== Arabidopsis thaliana SAHH2, Adenosylhomocysteinase 2 ==

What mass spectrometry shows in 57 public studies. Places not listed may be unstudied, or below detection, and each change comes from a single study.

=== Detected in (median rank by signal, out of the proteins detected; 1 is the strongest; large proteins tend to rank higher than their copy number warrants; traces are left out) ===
- seed; no. 140 of 7800 (1 study)
- seedling (Arabidopsis thaliana with Actinacidiphila bryophytorum); no. 84 of 2400 (1 study)
- seedling (Arabidopsis thaliana with Actinacidiphila cocklensis); no. 88 of 2400 (1 study)
- shoot; no. 600 of 4400 (5 studies, 430 to 1200)
- mature pollen; no. 560 of 3700 (1 study)
- root; no. 760 of 5700 (6 studies, 370 to 1300)
- rosette; no. 530 of 2500 (5 studies, 210 to 640)
- seedling; no. 710 of 3900 (18 studies, middle half 510 to 1300)
- leaf; no. 670 of 2600 (11 studies, middle half 500 to 910)
- whole plant; no. 970 of 4600 (5 studies, 320 to 2300)
- leaf trichomes; no. 490 of 940 (1 study)
- leaf epidermis; no. 1400 of 3700 (1 study)
- leaf epidermis (Arabidopsis thaliana with Fusarium graminearum); no. 1600 of 3600 (1 study)
- cultured cells; no. 1700 of 2800 (1 study)

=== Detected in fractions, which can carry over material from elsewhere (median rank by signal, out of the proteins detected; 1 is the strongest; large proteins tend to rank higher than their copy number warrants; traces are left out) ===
- hypocotyl, cytosol; no. 130 of 2900 (1 study)
- leaf, endogenous peptides; no. 48 of 180 (1 study)
- pollen, mitochondria; no. 110 of 880 (1 study)
- inflorescence, nuclei-enriched extract; no. 550 of 3200 (1 study)
- root, plasma membrane; no. 1400 of 4800 (1 study)

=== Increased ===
- G. diazotrophicus PAL5 volatiles (21 days) vs no volatiles — roots of Arabidopsis thaliana seedlings — 2.8-fold (n=3)
- nitrogen starvation vs control with nitrogen — Arabidopsis thaliana Col-0 plants — 1.9-fold (n=4)
- nitrogen starvation vs control with nitrogen, in atg5 knockout — Arabidopsis thaliana plants — 1.6-fold (n=4)
- nitrogen starvation vs control with nitrogen, in atg7 knockout — Arabidopsis thaliana plants — 1.8-fold (n=4)
- carbon starvation vs control with carbon, in atg8 nine-gene mutant — Arabidopsis thaliana plants — 1.6-fold (n=4)
- nitrogen starvation vs control with nitrogen, in atg8 nine-gene mutant — Arabidopsis thaliana plants — 1.8-fold (n=4)

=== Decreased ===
- amiNAA10 knockdown vs wild type — leaves of Arabidopsis thaliana — 1.8-fold (n=3)

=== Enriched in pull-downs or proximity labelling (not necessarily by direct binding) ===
- YFP-RH3 pull-down vs untransformed control, Pst DC3000 hrcC- inoculated — anti-GFP pull-downs from leaves of adult Arabidopsis thaliana plants inoculated with Pseudomonas syringae pv. tomato DC3000 hrcC- — 3.5-fold (n=3)
- YFP-RH3 pull-down vs untransformed control, Pst DC3000 (HopZ1a) inoculated — anti-GFP pull-downs from leaves of adult Arabidopsis thaliana plants inoculated with Pseudomonas syringae pv. tomato DC3000 (HopZ1a) — 2.9-fold (n=3)

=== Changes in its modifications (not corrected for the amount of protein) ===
- K190 ubiquitination (K-ε-GG) (Q9LK36): dexamethasone (10 µM, 6 h, VND7 induction) vs mock, in VND7-VP16-GR line — 10-day-old Arabidopsis thaliana seedlings — 1.9-fold higher (n=4)